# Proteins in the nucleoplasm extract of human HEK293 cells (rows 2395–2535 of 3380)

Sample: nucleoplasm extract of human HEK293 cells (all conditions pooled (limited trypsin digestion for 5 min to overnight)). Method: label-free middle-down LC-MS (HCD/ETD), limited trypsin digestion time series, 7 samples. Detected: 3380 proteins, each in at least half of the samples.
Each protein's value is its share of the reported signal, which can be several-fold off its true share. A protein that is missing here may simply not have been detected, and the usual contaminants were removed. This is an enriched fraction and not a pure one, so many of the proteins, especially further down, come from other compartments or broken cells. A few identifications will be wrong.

| Rank | Symbol | Abundance (ppm) | Detected in | Annotated in |
| --- | --- | --- | --- | --- |
| 2395 | MTX1 | 17 | 5/7 | membrane and mitochondrion |
| 2396 | UGDH | 17 | 6/7 |  |
| 2397 | TTF2 | 17 | 7/7 | cytoplasm and nucleus |
| 2398 | TXLNG | 17 | 7/7 | nucleus and cytoplasm |
| 2399 | ALDH1L1 | 17 | 7/7 | cytoplasm and cytosol |
| 2400 | TKT | 17 | 7/7 |  |
| 2401 | RAI1 | 17 | 6/7 | cytoplasm and nucleus |
| 2402 | VEZF1 | 17 | 7/7 | nucleus |
| 2403 | CAMK2D | 17 | 7/7 | cell membrane and sarcolemma |
| 2404 | PTPN11 | 17 | 7/7 | cytoplasm and nucleus |
| 2405 | CBFB | 17 | 7/7 | nucleus |
| 2406 | SMC5 | 17 | 5/7 | nucleus and chromosome |
| 2407 | LAMTOR4 | 17 | 7/7 | lysosome |
| 2408 | GTPBP3 | 17 | 7/7 | mitochondrion and cytoplasm |
| 2409 | PSMD12 | 17 | 6/7 |  |
| 2410 | PEF1 | 17 | 7/7 | cytoplasm and endoplasmic reticulum |
| 2411 | SEC23B | 17 | 7/7 | cytoplasmic vesicle and copii-coated vesicle membrane |
| 2412 | RBM45 | 17 | 7/7 | cytoplasm and nucleus |
| 2413 | MAGT1 | 17 | 6/7 | cell membrane and endoplasmic reticulum |
| 2414 | ATAD3B | 17 | 7/7 | mitochondrion |
| 2415 | RAB9A | 17 | 7/7 | cell membrane and endoplasmic reticulum |
| 2416 | GIGYF2 | 17 | 7/7 |  |
| 2417 | COPS3 | 17 | 7/7 | cytoplasm and nucleus |
| 2418 | ATPAF1 | 17 | 7/7 | mitochondrion |
| 2419 | ZC3HAV1L | 17 | 7/7 |  |
| 2420 | LSR | 17 | 7/7 | cell membrane and cell junction |
| 2421 | GLE1 | 17 | 7/7 | nucleus and cytoplasm |
| 2422 | PREPL | 17 | 6/7 | cytoplasm and cytosol |
| 2423 | DRAP1 | 17 | 6/7 | nucleus |
| 2424 | VAMP8 | 17 | 6/7 | lysosome and early endosome membrane |
| 2425 | CDK4 | 17 | 7/7 | cytoplasm and nucleus |
| 2426 | DHX37 | 16 | 7/7 | nucleus and nucleolus |
| 2427 | TUBB6 | 16 | 6/7 | cytoplasm and cytoskeleton |
| 2428 | PRKAR1A | 16 | 7/7 | cell membrane |
| 2429 | CWC27 | 16 | 7/7 | nucleus |
| 2430 | GOLGA5 | 16 | 6/7 | Golgi |
| 2431 | SEC24C | 16 | 7/7 | cytoplasmic vesicle and copii-coated vesicle membrane |
| 2432 | NIT1 | 16 | 7/7 | mitochondrion and cytoplasm |
| 2433 | C8orf33 | 16 | 7/7 |  |
| 2434 | MEAK7 | 16 | 7/7 | membrane and cytoplasm |
| 2435 | GLB1 | 16 | 6/7 | lysosome and cytoplasm |
| 2436 | CDC23 | 16 | 7/7 |  |
| 2437 | LARP4 | 16 | 7/7 | cytoplasm and stress granule |
| 2438 | NDUFB9 | 16 | 5/7 | mitochondrion |
| 2439 | INTS7 | 16 | 6/7 | nucleus and chromosome |
| 2440 | CTPS2 | 16 | 7/7 |  |
| 2441 | TUBA1C | 16 | 7/7 | cytoplasm and cytoskeleton |
| 2442 | SAMD1 | 16 | 7/7 | nucleus and chromosome |
| 2443 | ANKLE2 | 16 | 7/7 | endoplasmic reticulum |
| 2444 | SALL2 | 16 | 7/7 | nucleus |
| 2445 | PITPNB | 16 | 7/7 | Golgi and endoplasmic reticulum |
| 2446 | HCCS | 16 | 4/7 | mitochondrion and membrane |
| 2447 | TLK2 | 16 | 7/7 | nucleus and nucleoplasm |
| 2448 | ARL6IP5 | 16 | 7/7 | endoplasmic reticulum and cell membrane |
| 2449 | PDIA5 | 16 | 6/7 | endoplasmic reticulum |
| 2450 | ABRAXAS1 | 16 | 7/7 | nucleus |
| 2451 | ZZZ3 | 16 | 7/7 | nucleus |
| 2452 | SMARCAD1 | 16 | 7/7 | nucleus and chromosome |
| 2453 | UCHL3 | 16 | 6/7 | cytoplasm |
| 2454 | TRIM24 | 16 | 7/7 | nucleus and cytoplasm |
| 2455 | ZNF428 | 16 | 7/7 |  |
| 2456 | CNPY2 | 16 | 7/7 | endoplasmic reticulum |
| 2457 | BCOR | 16 | 7/7 | nucleus |
| 2458 | CDK2AP1 | 16 | 6/7 | nucleus and chromosome |
| 2459 | MRPL18 | 16 | 7/7 | mitochondrion |
| 2460 | FRG1 | 16 | 7/7 | nucleus and cajal body |
| 2461 | SELENOH | 16 | 7/7 |  |
| 2462 | LYN | 16 | 7/7 | cell membrane and nucleus |
| 2463 | CPSF4 | 16 | 7/7 | nucleus |
| 2464 | DTD1 | 16 | 7/7 | nucleus and cytoplasm |
| 2465 | EHMT2 | 16 | 7/7 | nucleus and chromosome |
| 2466 | NOP53 | 16 | 7/7 | nucleus and nucleolus |
| 2467 | CSNK1G3 | 16 | 4/7 | cytoplasm |
| 2468 | PRIM1 | 16 | 7/7 |  |
| 2469 | TM9SF3 | 16 | 6/7 | membrane |
| 2470 | PURA | 16 | 7/7 | nucleus |
| 2471 | ATP6V1C1 | 15 | 5/7 | cytoplasmic vesicle and secretory vesicle |
| 2472 | RAB14 | 15 | 5/7 | recycling endosome and early endosome membrane |
| 2473 | MCM3AP | 15 | 7/7 | nucleus and nuclear pore complex |
| 2474 | EMC3 | 15 | 6/7 | endoplasmic reticulum |
| 2475 | CLASP2 | 15 | 7/7 | cytoplasm and cytoskeleton |
| 2476 | SOAT1 | 15 | 6/7 | endoplasmic reticulum |
| 2477 | UIMC1 | 15 | 7/7 | nucleus |
| 2478 | PSMG1 | 15 | 7/7 | cytoplasm and endoplasmic reticulum |
| 2479 | DNMT3A | 15 | 7/7 | nucleus and chromosome |
| 2480 | SNRPB2 | 15 | 7/7 | nucleus |
| 2481 | GNB4 | 15 | 7/7 |  |
| 2482 | PDCD10 | 15 | 7/7 | cytoplasm and Golgi |
| 2483 | PPP1R14B | 15 | 7/7 | cytoplasm |
| 2484 | JMJD6 | 15 | 5/7 | nucleus and nucleoplasm |
| 2485 | PLOD1 | 15 | 6/7 | rough endoplasmic reticulum membrane |
| 2486 | SPART | 15 | 7/7 | cytoplasm and midbody |
| 2487 | HDDC3 | 15 | 7/7 |  |
| 2488 | STIM1 | 15 | 7/7 | cell membrane and endoplasmic reticulum |
| 2489 | NUFIP2 | 15 | 7/7 | nucleus and cytoplasm |
| 2490 | ZFC3H1 | 15 | 7/7 | nucleus |
| 2491 | PACSIN3 | 15 | 7/7 | cytoplasm and cell membrane |
| 2492 | PCID2 | 15 | 7/7 | cytoplasm and nucleus |
| 2493 | GAA | 15 | 6/7 | lysosome |
| 2494 | TAF6 | 15 | 7/7 | nucleus |
| 2495 | BAG2 | 15 | 7/7 |  |
| 2496 | GRK6 | 15 | 4/7 | membrane |
| 2497 | NDUFB6 | 15 | 7/7 | mitochondrion |
| 2498 | FAM120A | 15 | 7/7 | cytoplasm and cell membrane |
| 2499 | MAT2B | 15 | 7/7 |  |
| 2500 | ABCB10 | 15 | 6/7 | mitochondrion |
| 2501 | ATOX1 | 15 | 7/7 |  |
| 2502 | DNAJB11 | 15 | 6/7 | endoplasmic reticulum |
| 2503 | AFG2A | 15 | 6/7 | cytoplasm and mitochondrion |
| 2504 | ARRB2 | 15 | 7/7 | cytoplasm and nucleus |
| 2505 | RBM33 | 15 | 7/7 | nucleus and cytoplasm |
| 2506 | TLE3 | 15 | 7/7 | nucleus |
| 2507 | ARF1/ARF3 | 15 | 5/7 | Golgi and synapse |
| 2508 | BZW2 | 15 | 6/7 | cytoplasm |
| 2509 | XPO7 | 15 | 6/7 | cytoplasm and nucleus |
| 2510 | L2HGDH | 15 | 6/7 | mitochondrion |
| 2511 | UBE2C | 15 | 7/7 |  |
| 2512 | ITGA5 | 15 | 5/7 | cell membrane and cell junction |
| 2513 | MTHFS | 15 | 7/7 | cytoplasm |
| 2514 | PUS1 | 15 | 7/7 | mitochondrion and nucleus |
| 2515 | KIDINS220 | 15 | 7/7 | membrane and late endosome |
| 2516 | MRPL49 | 15 | 7/7 | mitochondrion |
| 2517 | ASF1B | 15 | 7/7 | nucleus and cytoplasm |
| 2518 | PCYOX1 | 15 | 6/7 | lysosome |
| 2519 | ANKFY1 | 14 | 7/7 | cytoplasm and endosome membrane |
| 2520 | LRRC57 | 14 | 6/7 | membrane |
| 2521 | ABHD11 | 14 | 7/7 | mitochondrion |
| 2522 | CHDH | 14 | 7/7 | mitochondrion |
| 2523 | KPNA6 | 14 | 7/7 |  |
| 2524 | LRCH2 | 14 | 6/7 |  |
| 2525 | SRPRA | 14 | 6/7 | endoplasmic reticulum |
| 2526 | MMAB | 14 | 7/7 | mitochondrion |
| 2527 | WDR89 | 14 | 6/7 |  |
| 2528 | SNAP29 | 14 | 6/7 | cytoplasm and Golgi |
| 2529 | CARHSP1 | 14 | 7/7 | cytoplasm and p-body |
| 2530 | PTGR3 | 14 | 6/7 | peroxisome |
| 2531 | EXOSC7 | 14 | 6/7 | nucleus and nucleolus |
| 2532 | AP2M1 | 14 | 7/7 | cell membrane and membrane |
| 2533 | BID | 14 | 7/7 | cytoplasm and mitochondrion |
| 2534 | CCDC43 | 14 | 6/7 |  |
| 2535 | NABP2 | 14 | 7/7 | nucleus |